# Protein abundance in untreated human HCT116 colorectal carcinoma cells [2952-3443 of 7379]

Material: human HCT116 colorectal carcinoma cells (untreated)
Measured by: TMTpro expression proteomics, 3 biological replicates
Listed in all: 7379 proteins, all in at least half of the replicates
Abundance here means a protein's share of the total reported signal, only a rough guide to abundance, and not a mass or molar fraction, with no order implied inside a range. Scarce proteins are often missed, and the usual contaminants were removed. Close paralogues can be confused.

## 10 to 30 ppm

| Gene | Protein |
| --- | --- |
| AATF | Protein AATF |
| ABCB7 | Iron-sulfur clusters transporter ABCB7, mitochondrial |
| ABHD11 | sn-1-specific diacylglycerol lipase ABHD11 |
| ABRACL | Costars family protein ABRACL |
| ACAP2 | Arf-GAP with coiled-coil, ANK repeat and PH domain-containing protein 2 |
| ACOT11 | Acyl-coenzyme A thioesterase 11 |
| ACSS2 | Acetyl-coenzyme A synthetase, cytoplasmic |
| ACTR1B | Beta-centractin |
| ACYP2 | Acylphosphatase-2 |
| ADAM15 | Disintegrin and metalloproteinase domain-containing protein 15 |
| ADD3 | Gamma-adducin |
| AGPAT1 | 1-acyl-sn-glycerol-3-phosphate acyltransferase alpha |
| AIMP2 | Aminoacyl tRNA synthase complex-interacting multifunctional protein 2 |
| AKAP8 | A-kinase anchor protein 8 |
| ANKMY2 | Ankyrin repeat and MYND domain-containing protein 2 |
| ANO1 | Anoctamin-1 |
| APBB2 | Amyloid beta precursor protein binding family B member 2 |
| ARF1 | ADP-ribosylation factor 1 |
| ARFGAP3 | ADP-ribosylation factor GTPase-activating protein 3 |
| ARFGEF2 | Brefeldin A-inhibited guanine nucleotide-exchange protein 2 |
| ARHGEF1 | Rho guanine nucleotide exchange factor 1 |
| ARHGEF2 | Rho guanine nucleotide exchange factor 2 |
| ARHGEF7 | Rho guanine nucleotide exchange factor 7 |
| ARL2 | ADP-ribosylation factor-like protein 2 |
| ARL6IP4 | ADP-ribosylation factor-like protein 6-interacting protein 4 |
| ARMH3 | Armadillo-like helical domain-containing protein 3 |
| ARPIN | Arpin |
| ASCC3 | Activating signal cointegrator 1 complex subunit 3 |
| ASPSCR1 | Tether containing UBX domain for GLUT4 |
| ATAD2 | ATPase family AAA domain-containing protein 2 |
| ATP11A | Phospholipid-transporting ATPase IH |
| ATP13A3 | Polyamine-transporting ATPase 13A3 |
| ATP5MG | ATP synthase F(0) complex subunit g, mitochondrial |
| ATP5MJ | ATP synthase F(0) complex subunit j, mitochondrial |
| ATP6AP1 | V-type proton ATPase subunit S1 |
| ATP6V0A2 | V-type proton ATPase 116 kDa subunit a 2 |
| ATP6V1H | V-type proton ATPase subunit H |
| ATPAF2 | ATP synthase mitochondrial F1 complex assembly factor 2 |
| ATRN | Attractin |
| BCAR1 | Breast cancer anti-estrogen resistance protein 1 |
| BCL10 | B-cell lymphoma/leukemia 10 |
| BICD2 | Protein bicaudal D homolog 2 |
| BLOC1S3 | Biogenesis of lysosome-related organelles complex 1 subunit 3 |
| BPTF | Nucleosome-remodeling factor subunit BPTF |
| BRCC3 | Lys-63-specific deubiquitinase BRCC36 |
| BRD2 | Bromodomain-containing protein 2 |
| BRD4 | Bromodomain-containing protein 4 |
| BRD8 | Bromodomain-containing protein 8 |
| BRI3BP | BRI3-binding protein |
| BTAF1 | TATA-binding protein-associated factor 172 |
| C1orf174 | UPF0688 protein C1orf174 |
| C9orf40 | Uncharacterized protein C9orf40 |
| CANT1 | Soluble calcium-activated nucleotidase 1 |
| CARMIL2 | Capping protein, Arp2/3 and myosin-I linker protein 2 |
| CAVIN3 | Caveolae-associated protein 3 |
| CC2D1A | Coiled-coil and C2 domain-containing protein 1A |
| CCDC137 | Coiled-coil domain-containing protein 137 |
| CCDC43 | Coiled-coil domain-containing protein 43 |
| CCDC9 | Coiled-coil domain-containing protein 9 |
| CCN1 | CCN family member 1 |
| CCNK | Cyclin-K |
| CCNT1 | Cyclin-T1 |
| CCZ1B | Vacuolar fusion protein CCZ1 homolog B |
| CDC20 | Cell division cycle protein 20 homolog |
| CDC34 | Ubiquitin-conjugating enzyme E2 R1 |
| CDC40 | Pre-mRNA-processing factor 17 |
| CDC42BPB | Serine/threonine-protein kinase MRCK beta |
| CDC73 | Parafibromin |
| CDKN2AIPNL | CDKN2AIP N-terminal-like protein |
| CEP131 | Centrosomal protein of 131 kDa |
| CERT1 | Ceramide transfer protein |
| CFAP20 | Cilia- and flagella-associated protein 20 |
| CHD2 | Chromodomain-helicase-DNA-binding protein 2 |
| CHID1 | Chitinase domain-containing protein 1 |
| CHM | Rab proteins geranylgeranyltransferase component A 1 |
| CIAO2B | Cytosolic iron-sulfur assembly component 2B |
| CLCN3 | H(+)/Cl(-) exchange transporter 3 |
| CLIP2 | CAP-Gly domain-containing linker protein 2 |
| CLMN | Calmin |
| CLU | Clusterin |
| CLYBL | Citramalyl-CoA lyase, mitochondrial |
| CMSS1 | Protein CMSS1 |
| CNOT2 | CCR4-NOT transcription complex subunit 2 |
| CNOT4 | CCR4-NOT transcription complex subunit 4 |
| COA1 | Cytochrome c oxidase assembly factor 1 homolog |
| COG2 | Conserved oligomeric Golgi complex subunit 2 |
| COQ3 | Ubiquinone biosynthesis O-methyltransferase, mitochondrial |
| COX7C | Cytochrome c oxidase subunit 7C, mitochondrial |
| CPT2 | Carnitine O-palmitoyltransferase 2, mitochondrial |
| CSTF2T | Cleavage stimulation factor subunit 2 tau variant |
| CTCF | Transcriptional repressor CTCF |
| CTU1 | Cytoplasmic tRNA 2-thiolation protein 1 |
| CUSTOS | Protein CUSTOS |
| CUTC | Copper homeostasis protein cutC homolog |
| CYB5A | Cytochrome b5 |
| CYB5R2 | NADH-cytochrome b5 reductase 2 |
| DCAF11 | DDB1- and CUL4-associated factor 11 |
| DCAF8 | DDB1- and CUL4-associated factor 8 |
| DCTN3 | Dynactin subunit 3 |
| DDAH2 | Putative hydrolase DDAH2 |
| DDX52 | Probable ATP-dependent RNA helicase DDX52 |
| DDX56 | Probable ATP-dependent RNA helicase DDX56 |
| DGLUCY | D-glutamate cyclase, mitochondrial |
| DHRS3 | Short-chain dehydrogenase/reductase 3 |
| DHRS4 | Dehydrogenase/reductase SDR family member 4 |
| DNAAF5 | Dynein axonemal assembly factor 5 |
| DNAJB12 | DnaJ homolog subfamily B member 12 |
| DNAJC1 | DnaJ homolog subfamily C member 1 |
| DNMBP | Dynamin-binding protein |
| DOCK7 | Dedicator of cytokinesis protein 7 |
| DOCK9 | Dedicator of cytokinesis protein 9 |
| DPF2 | Zinc finger protein ubi-d4 |
| DPH2 | 2-(3-amino-3-carboxypropyl)histidine synthase subunit 2 |
| DPM1 | Dolichol-phosphate mannosyltransferase subunit 1 |
| DPM3 | Dolichol-phosphate mannosyltransferase subunit 3 |
| DTNBP1 | Dysbindin |
| EBAG9 | Receptor-binding cancer antigen expressed on SiSo cells |
| EEF1E1 | Eukaryotic translation elongation factor 1 epsilon-1 |
| EFL1 | Elongation factor-like GTPase 1 |
| EHBP1 | EH domain-binding protein 1 |
| ELP6 | Elongator complex protein 6 |
| EMC8 | ER membrane protein complex subunit 8 |
| ENPP4 | Bis(5'-adenosyl)-triphosphatase ENPP4 |
| EPHX2 | Bifunctional epoxide hydrolase 2 |
| ERCC6L | DNA excision repair protein ERCC-6-like |
| ERGIC1 | Endoplasmic reticulum-Golgi intermediate compartment protein 1 |
| ERI1 | 3'-5' exoribonuclease 1 |
| ERI3 | ERI1 exoribonuclease 3 |
| ERLEC1 | Endoplasmic reticulum lectin 1 |
| ESF1 | ESF1 homolog |
| EXOC5 | Exocyst complex component 5 |
| EXOC8 | Exocyst complex component 8 |
| FADD | FAS-associated death domain protein |
| FAM114A2 | Protein FAM114A2 |
| FAM169A | Soluble lamin-associated protein of 75 kDa |
| FAM50A | Protein FAM50A |
| FAM83H | Protein FAM83H |
| FAM98A | Protein FAM98A |
| FBXO2 | F-box only protein 2 |
| FBXO6 | F-box only protein 6 |
| FCHO2 | F-BAR domain only protein 2 |
| FERMT1 | Fermitin family homolog 1 |
| FIS1 | Mitochondrial fission 1 protein |
| FLOT1 | Flotillin-1 |
| FNBP1L | Formin-binding protein 1-like |
| FNBP4 | Formin-binding protein 4 |
| FRYL | Protein furry homolog-like |
| FTL | Ferritin light chain |
| FUNDC2 | FUN14 domain-containing protein 2 |
| FXR2 | RNA-binding protein FXR2 |
| FZD6 | Frizzled-6 |
| GABPA | GA-binding protein alpha chain |
| GADD45GIP1 | Large ribosomal subunit protein mL64 |
| GAK | Cyclin-G-associated kinase |
| GALM | Galactose mutarotase |
| GEMIN4 | Gem-associated protein 4 |
| GGA3 | ADP-ribosylation factor-binding protein GGA3 |
| GGPS1 | Geranylgeranyl pyrophosphate synthase |
| GIT1 | ARF GTPase-activating protein GIT1 |
| GLIPR2 | Golgi-associated plant pathogenesis-related protein 1 |
| GLRX | Glutaredoxin-1 |
| GLTP | Glycolipid transfer protein |
| GMNN | Geminin |
| GOLGA2 | Golgin subfamily A member 2 |
| GPATCH4 | G patch domain-containing protein 4 |
| GPRIN1 | G protein-regulated inducer of neurite outgrowth 1 |
| GRIPAP1 | GRIP1-associated protein 1 |
| GTF2A1 | Transcription initiation factor IIA subunit 1 |
| GTF3C2 | General transcription factor 3C polypeptide 2 |
| GTPBP10 | GTP-binding protein 10 |
| GUSB | Beta-glucuronidase |
| H3-7 | Histone H3-7 |
| HDDC3 | Guanosine-3',5'-bis(diphosphate) 3'-pyrophosphohydrolase MESH1 |
| HERC2 | E3 ubiquitin-protein ligase HERC2 |
| HIF1AN | Hypoxia-inducible factor 1-alpha inhibitor |
| HIGD2A | HIG1 domain family member 2A, mitochondrial |
| HIKESHI | Protein Hikeshi |
| HIRIP3 | HIRA-interacting protein 3 |
| HK2 | Hexokinase-2 |
| HMGA2 | High mobility group protein HMGI-C |
| HNRNPH3 | Heterogeneous nuclear ribonucleoprotein H3 |
| HOMER3 | Homer protein homolog 3 |
| HSPA13 | Heat shock 70 kDa protein 13 |
| HSPA2 | Heat shock-related 70 kDa protein 2 |
| IAH1 | Isoamyl acetate-hydrolyzing esterase 1 homolog |
| IBA57 | Iron-sulfur cluster assembly factor IBA57, mitochondrial |
| IFI35 | Interferon-induced 35 kDa protein |
| IFITM3 | Interferon-induced transmembrane protein 3 |
| IGBP1 | Immunoglobulin-binding protein 1 |
| IGSF8 | Immunoglobulin superfamily member 8 |
| IKBIP | Inhibitor of nuclear factor kappa-B kinase-interacting protein |
| IMUP | Immortalization up-regulated protein |
| INTS13 | Integrator complex subunit 13 |
| INTS3 | Integrator complex subunit 3 |
| IRF2BP2 | Interferon regulatory factor 2-binding protein 2 |
| ISCA2 | Iron-sulfur cluster assembly 2 homolog, mitochondrial |
| ISOC2 | Isochorismatase domain-containing protein 2 |
| ITPK1 | Inositol-tetrakisphosphate 1-kinase |
| IVL | Involucrin |
| JAGN1 | Protein jagunal homolog 1 |
| KCMF1 | E3 ubiquitin-protein ligase KCMF1 |
| KCTD3 | BTB/POZ domain-containing protein KCTD3 |
| KIAA0319L | Dyslexia-associated protein KIAA0319-like protein |
| KIAA0930 | Uncharacterized protein KIAA0930 |
| KIAA2013 | Uncharacterized protein KIAA2013 |
| KIFBP | KIF-binding protein |
| KPNA1 | Importin subunit alpha-5 |
| KRAS | GTPase KRas |
| KRI1 | Protein KRI1 homolog |
| LAGE3 | EKC/KEOPS complex subunit LAGE3 |
| LAMP2 | Lysosome-associated membrane glycoprotein 2 |
| LAMTOR4 | Ragulator complex protein LAMTOR4 |
| LEMD2 | LEM domain-containing protein 2 |
| LGALS8 | Galectin-8 |
| LGMN | Legumain |
| LHPP | Phospholysine phosphohistidine inorganic pyrophosphate phosphatase |
| LIMD1 | LIM domain-containing protein 1 |
| LRP8 | Low-density lipoprotein receptor-related protein 8 |
| LRRC40 | Leucine-rich repeat-containing protein 40 |
| LRRC8E | Volume-regulated anion channel subunit LRRC8E |
| LRSAM1 | E3 ubiquitin-protein ligase LRSAM1 |
| LYSMD2 | LysM and putative peptidoglycan-binding domain-containing protein 2 |
| MAD1L1 | Mitotic spindle assembly checkpoint protein MAD1 |
| MAGI1 | Membrane-associated guanylate kinase, WW and PDZ domain-containing protein 1 |
| MAIP1 | m-AAA protease-interacting protein 1, mitochondrial |
| MAK16 | Protein MAK16 homolog |
| MAL2 | Protein MAL2 |
| MAP1B | Microtubule-associated protein 1B |
| MAP1S | Microtubule-associated protein 1S |
| MAP2K2 | Dual specificity mitogen-activated protein kinase kinase 2 |
| MAPK9 | Mitogen-activated protein kinase 9 |
| MAPKAPK3 | MAP kinase-activated protein kinase 3 |
| MCAT | Malonyl-CoA-acyl carrier protein transacylase, mitochondrial |
| MCC | Colorectal mutant cancer protein |
| MCFD2 | Multiple coagulation factor deficiency protein 2 |
| MDK | Midkine |
| MDN1 | Midasin |
| MED18 | Mediator of RNA polymerase II transcription subunit 18 |
| MED20 | Mediator of RNA polymerase II transcription subunit 20 |
| MED25 | Mediator of RNA polymerase II transcription subunit 25 |
| MELTF | Melanotransferrin |
| MFF | Mitochondrial fission factor |
| MID1IP1 | Mid1-interacting protein 1 |
| MIEF1 | Mitochondrial dynamics protein MIEF1 |
| MIEN1 | Migration and invasion enhancer 1 |
| MINPP1 | Multiple inositol polyphosphate phosphatase 1 |
| MIPEP | Mitochondrial intermediate peptidase |
| MKLN1 | Muskelin |
| MORF4L2 | Mortality factor 4-like protein 2 |
| MPI | Mannose-6-phosphate isomerase |
| MRPL13 | Large ribosomal subunit protein uL13m |
| MRPL2 | Large ribosomal subunit protein uL2m |
| MRPL20 | Large ribosomal subunit protein bL20m |
| MRPL27 | Large ribosomal subunit protein bL27m |
| MRPL28 | Large ribosomal subunit protein bL28m |
| MRPL3 | Large ribosomal subunit protein uL3m |
| MRPL30 | Large ribosomal subunit protein uL30m |
| MRPL32 | Large ribosomal subunit protein bL32m |
| MRPL33 | Large ribosomal subunit protein bL33m |
| MRPL46 | Large ribosomal subunit protein mL46 |
| MRPL48 | Large ribosomal subunit protein mL48 |
| MRPL54 | Large ribosomal subunit protein mL54 |
| MRPL9 | Large ribosomal subunit protein bL9m |
| MRPS11 | Small ribosomal subunit protein uS11m |
| MRPS15 | Small ribosomal subunit protein uS15m |
| MRPS17 | Small ribosomal subunit protein uS17m |
| MRPS25 | Small ribosomal subunit protein mS25 |
| MRPS30 | Large ribosomal subunit protein mL65 |
| MRPS31 | Small ribosomal subunit protein mS31 |
| MRS2 | Magnesium transporter MRS2 homolog, mitochondrial |
| MRTFB | Myocardin-related transcription factor B |
| MT-CYB | Cytochrome b |
| MT1E | Metallothionein-1E |
| MTARC1 | Mitochondrial amidoxime-reducing component 1 |
| MTMR2 | Phosphatidylinositol-3,5-bisphosphate 3-phosphatase MTMR2 |
| MTPAP | Poly(A) RNA polymerase, mitochondrial |
| MYL6B | Myosin light chain 6B |
| NAPG | Gamma-soluble NSF attachment protein |
| NCAPD2 | Condensin complex subunit 1 |
| NCBP3 | Nuclear cap-binding protein subunit 3 |
| NCDN | Neurochondrin |
| NDUFAF3 | NADH dehydrogenase [ubiquinone] 1 alpha subcomplex assembly factor 3 |
| NDUFB8 | NADH dehydrogenase [ubiquinone] 1 beta subcomplex subunit 8, mitochondrial |
| NDUFS5 | NADH dehydrogenase [ubiquinone] iron-sulfur protein 5 |
| NFXL1 | NF-X1-type zinc finger protein NFXL1 |
| NIP7 | 60S ribosome subunit biogenesis protein NIP7 homolog |
| NOL10 | Nucleolar protein 10 |
| NOP14 | Nucleolar protein 14 |
| NOTCH2 | Neurogenic locus notch homolog protein 2 |
| NSUN5 | 28S rRNA (cytosine-C(5))-methyltransferase |
| NUBP2 | Cytosolic Fe-S cluster assembly factor NUBP2 |
| NUDCD2 | NudC domain-containing protein 2 |
| NUDT2 | Bis(5'-nucleosyl)-tetraphosphatase [asymmetrical] |
| NUMB | Protein numb homolog |
| NXN | Nucleoredoxin |
| ORC3 | Origin recognition complex subunit 3 |
| OTUD4 | OTU domain-containing protein 4 |
| OXSR1 | Serine/threonine-protein kinase OSR1 |
| P4HA2 | Prolyl 4-hydroxylase subunit alpha-2 |
| PACS1 | Phosphofurin acidic cluster sorting protein 1 |
| PALS2 | Protein PALS2 |
| PAM16 | Mitochondrial import inner membrane translocase subunit TIM16 |
| PAPSS2 | Bifunctional 3'-phosphoadenosine 5'-phosphosulfate synthase 2 |
| PARP4 | Protein mono-ADP-ribosyltransferase PARP4 |
| PCBD2 | Pterin-4-alpha-carbinolamine dehydratase 2 |
| PCCA | Propionyl-CoA carboxylase alpha chain, mitochondrial |
| PCCB | Propionyl-CoA carboxylase beta chain, mitochondrial |
| PCF11 | Pre-mRNA cleavage complex 2 protein Pcf11 |
| PDE6D | Retinal rod rhodopsin-sensitive cGMP 3',5'-cyclic phosphodiesterase subunit delta |
| PGGT1B | Geranylgeranyl transferase type-1 subunit beta |
| PGM2L1 | Glucose 1,6-bisphosphate synthase |
| PHLDA1 | Pleckstrin homology-like domain family A member 1 |
| PIK3R4 | Phosphoinositide 3-kinase regulatory subunit 4 |
| PKN1 | Serine/threonine-protein kinase N1 |
| PKP1 | Plakophilin-1 |
| PLCG2 | 1-phosphatidylinositol 4,5-bisphosphate phosphodiesterase gamma-2 |
| POFUT2 | GDP-fucose protein O-fucosyltransferase 2 |
| POGZ | Pogo transposable element with ZNF domain |
| POLR1A | DNA-directed RNA polymerase I subunit RPA1 |
| POLR1C | DNA-directed RNA polymerases I and III subunit RPAC1 |
| POLR1D | DNA-directed RNA polymerases I and III subunit RPAC2 |
| POLR1E | DNA-directed RNA polymerase I subunit RPA49 |
| POLR2C | DNA-directed RNA polymerase II subunit RPB3 |
| POLR2D | DNA-directed RNA polymerase II subunit RPB4 |
| POLR3F | DNA-directed RNA polymerase III subunit RPC6 |
| POLR3G | DNA-directed RNA polymerase III subunit RPC7 |
| PPIG | Peptidyl-prolyl cis-trans isomerase G |
| PPP1R10 | Serine/threonine-protein phosphatase 1 regulatory subunit 10 |
| PPP1R11 | E3 ubiquitin-protein ligase PPP1R11 |
| PPP1R14B | Protein phosphatase 1 regulatory subunit 14B |
| PPP3CB | Serine/threonine-protein phosphatase 2B catalytic subunit beta isoform |
| PPP4R1 | Serine/threonine-protein phosphatase 4 regulatory subunit 1 |
| PRIM1 | DNA primase small subunit |
| PRKAA1 | 5'-AMP-activated protein kinase catalytic subunit alpha-1 |
| PROSER2 | Proline and serine-rich protein 2 |
| PRPF31 | U4/U6 small nuclear ribonucleoprotein Prp31 |
| PTGR2 | Prostaglandin reductase 2 |
| PTRHD1 | Putative peptidyl-tRNA hydrolase PTRHD1 |
| PUM3 | Pumilio homolog 3 |
| RAB3B | Ras-related protein Rab-3B |
| RAB3GAP1 | Rab3 GTPase-activating protein catalytic subunit |
| RAB5IF | GEL complex subunit OPTI |
| RABGAP1 | Rab GTPase-activating protein 1 |
| RABIF | Guanine nucleotide exchange factor MSS4 |
| RAD50 | DNA repair protein RAD50 |
| RAI14 | Ankycorbin |
| RANBP9 | Ran-binding protein 9 |
| RAVER1 | Ribonucleoprotein PTB-binding 1 |
| RBM22 | Pre-mRNA-splicing factor RBM22 |
| RBM33 | RNA-binding protein 33 |
| RBM34 | RNA-binding protein 34 |
| RBM42 | RNA-binding protein 42 |
| RCL1 | RNA 3'-terminal phosphate cyclase-like protein |
| RDH11 | Retinol dehydrogenase 11 |
| RFC1 | Replication factor C subunit 1 |
| RHOB | Rho-related GTP-binding protein RhoB |
| RIOK3 | Serine/threonine-protein kinase RIO3 |
| RNF2 | E3 ubiquitin-protein ligase RING2 |
| RNF213 | E3 ubiquitin-protein ligase RNF213 |
| RNF25 | E3 ubiquitin-protein ligase RNF25 |
| RNF7 | RING-box protein 2 |
| RPF1 | Ribosome production factor 1 |
| RPP38 | Ribonuclease P protein subunit p38 |
| RPP40 | Ribonuclease P protein subunit p40 |
| RPS4Y1 | Small ribosomal subunit protein eS4, Y isoform 1 |
| RPS6KA5 | Ribosomal protein S6 kinase alpha-5 |
| RPTOR | Regulatory-associated protein of mTOR |
| RRAGA | Ras-related GTP-binding protein A |
| RSU1 | Ras suppressor protein 1 |
| RTF2 | Replication termination factor 2 |
| RUFY1 | RUN and FYVE domain-containing protein 1 |
| RYBP | RING1 and YY1-binding protein |
| S100A4 | Protein S100-A4 |
| SAR1B | Small COPII coat GTPase SAR1B |
| SASS6 | Spindle assembly abnormal protein 6 homolog |
| SBNO1 | Protein strawberry notch homolog 1 |
| SCO1 | Protein SCO1 homolog, mitochondrial |
| SDC4 | Syndecan-4 |
| SDF2 | Stromal cell-derived factor 2 |
| SDHC | Succinate dehydrogenase cytochrome b560 subunit, mitochondrial |
| SEC11C | Signal peptidase complex catalytic subunit SEC11C |
| SEC16A | Protein transport protein Sec16A |
| SENP3 | Sentrin-specific protease 3 |
| SEPTIN3 | Neuronal-specific septin-3 |
| SIPA1 | Signal-induced proliferation-associated protein 1 |
| SIRPA | Tyrosine-protein phosphatase non-receptor type substrate 1 |
| SIRT1 | NAD-dependent protein deacetylase sirtuin-1 |
| SLAIN2 | SLAIN motif-containing protein 2 |
| SLC25A36 | Solute carrier family 25 member 36 |
| SLC30A7 | Zinc transporter 7 |
| SLC35B2 | Adenosine 3'-phospho 5'-phosphosulfate transporter 1 |
| SLC35D1 | Nucleotide sugar transporter SLC35D1 |
| SLC35F2 | Solute carrier family 35 member F2 |
| SLC38A5 | Sodium-coupled neutral amino acid transporter 5 |
| SMARCAD1 | SWI/SNF-related matrix-associated actin-dependent regulator of chromatin subfamily A containing DEAD/H box 1 |
| SMARCD2 | SWI/SNF-related matrix-associated actin-dependent regulator of chromatin subfamily D member 2 |
| SMARCE1 | SWI/SNF-related matrix-associated actin-dependent regulator of chromatin subfamily E member 1 |
| SMG7 | Nonsense-mediated mRNA decay factor SMG7 |
| SMPD4 | Sphingomyelin phosphodiesterase 4 |
| SMYD5 | Protein-lysine N-trimethyltransferase SMYD5 |
| SORL1 | Sortilin-related receptor |
| SPAST | Spastin |
| SPOUT1 | 28S rRNA (uridine-N(3))-methyltransferase |
| SPRYD7 | SPRY domain-containing protein 7 |
| SRFBP1 | Serum response factor-binding protein 1 |
| SSU72 | RNA polymerase II subunit A C-terminal domain phosphatase SSU72 |
| STK10 | Serine/threonine-protein kinase 10 |
| STRIP1 | Striatin-interacting protein 1 |
| STRN | Striatin |
| STRN4 | Striatin-4 |
| STX2 | Syntaxin-2 |
| STX5 | Syntaxin-5 |
| STX6 | Syntaxin-6 |
| STX8 | Syntaxin-8 |
| SULT1A3 | Sulfotransferase 1A3 |
| SUN2 | SUN domain-containing protein 2 |
| SUPV3L1 | ATP-dependent RNA helicase SUPV3L1, mitochondrial |
| SURF2 | Surfeit locus protein 2 |
| SUSD2 | Sushi domain-containing protein 2 |
| SYF2 | Pre-mRNA-splicing factor SYF2 |
| SYVN1 | E3 ubiquitin-protein ligase synoviolin |
| SZRD1 | SUZ RNA-binding domain-containing |
| TACSTD2 | Tumor-associated calcium signal transducer 2 |
| TAOK1 | Serine/threonine-protein kinase TAO1 |
| TBC1D15 | TBC1 domain family member 15 |
| TBC1D22A | TBC1 domain family member 22A |
| TBC1D5 | TBC1 domain family member 5 |
| TERF2 | Telomeric repeat-binding factor 2 |
| THEM6 | Protein THEM6 |
| THOC6 | THO complex subunit 6 |
| THOC7 | THO complex subunit 7 |
| TIA1 | Cytotoxic granule associated RNA binding protein TIA1 |
| TIMM13 | Mitochondrial import inner membrane translocase subunit Tim13 |
| TIMM21 | Mitochondrial import inner membrane translocase subunit Tim21 |
| TMEM165 | Putative divalent cation/proton antiporter TMEM165 |
| TMEM179B | Transmembrane protein 179B |
| TMEM205 | Transmembrane protein 205 |
| TMEM41A | Transmembrane protein 41A |
| TMEM9 | Proton-transporting V-type ATPase complex assembly regulator TMEM9 |
| TNFRSF10A | Tumor necrosis factor receptor superfamily member 10A |
| TNPO2 | Transportin-2 |
| TOE1 | Target of EGR1 protein 1 |
| TOLLIP | Toll-interacting protein |
| TOM1 | Target of Myb1 membrane trafficking protein |
| TOP2B | DNA topoisomerase 2-beta |
| TOR1B | Torsin-1B |
| TP53I3 | Quinone oxidoreductase PIG3 |
| TP53RK | EKC/KEOPS complex subunit TP53RK |
| TRAF2 | TNF receptor-associated factor 2 |
| TRAFD1 | TRAF-type zinc finger domain-containing protein 1 |
| TRAM1 | Translocating chain-associated membrane protein 1 |
| TSPAN14 | Tetraspanin-14 |
| TSSC4 | U5 small nuclear ribonucleoprotein TSSC4 |
| TUT1 | Speckle targeted PIP5K1A-regulated poly(A) polymerase |
| TXN2 | Thioredoxin, mitochondrial |
| TXNDC11 | Thioredoxin domain-containing protein 11 |
| TYW5 | tRNA wybutosine-synthesizing protein 5 |
| U2AF1 | Splicing factor U2AF 35 kDa subunit |
| UACA | Uveal autoantigen with coiled-coil domains and ankyrin repeats |
| UBE2T | Ubiquitin-conjugating enzyme E2 T |
| UBR5 | E3 ubiquitin-protein ligase UBR5 |
| UHRF1 | E3 ubiquitin-protein ligase UHRF1 |
| ULBP2 | UL16-binding protein 2 |
| UPF3B | Regulator of nonsense transcripts 3B |
| UQCC3 | Ubiquinol-cytochrome-c reductase complex assembly factor 3 |
| UQCC6 | Ubiquinol-cytochrome c reductase complex assembly factor 6 |
| USE1 | Vesicle transport protein USE1 |
| UTP6 | U3 small nucleolar RNA-associated protein 6 homolog |
| UTRN | Utrophin |
| VAMP8 | Vesicle-associated membrane protein 8 |
| VCPIP1 | Deubiquitinating protein VCPIP1 |
| VKORC1L1 | Vitamin K epoxide reductase complex subunit 1-like protein 1 |
| VPS28 | Vacuolar protein sorting-associated protein 28 homolog |
| VPS36 | Vacuolar protein-sorting-associated protein 36 |
| WASHC5 | WASH complex subunit 5 |
| WBP1 | WW domain-binding protein 1 |
| WDR11 | WD repeat-containing protein 11 |
| WDR18 | WD repeat-containing protein 18 |
| WDR4 | tRNA (guanine-N(7)-)-methyltransferase non-catalytic subunit WDR4 |
| WDR75 | WD repeat-containing protein 75 |
| WTAP | Pre-mRNA-splicing regulator WTAP |
| XAB2 | Pre-mRNA-splicing factor SYF1 |
| YME1L1 | ATP-dependent zinc metalloprotease YME1L1 |
| YTHDC1 | YTH domain-containing protein 1 |
| YTHDF1 | YTH domain-containing family protein 1 |
| YY1 | Transcriptional repressor protein YY1 |
| ZC3H7A | Zinc finger CCCH domain-containing protein 7A |
| ZFAND5 | AN1-type zinc finger protein 5 |
| ZFAND6 | AN1-type zinc finger protein 6 |
| ZNF706 | Zinc finger protein 706 |
| ZNF787 | Zinc finger protein 787 |
| ZNG1B | Zinc-regulated GTPase metalloprotein activator 1B |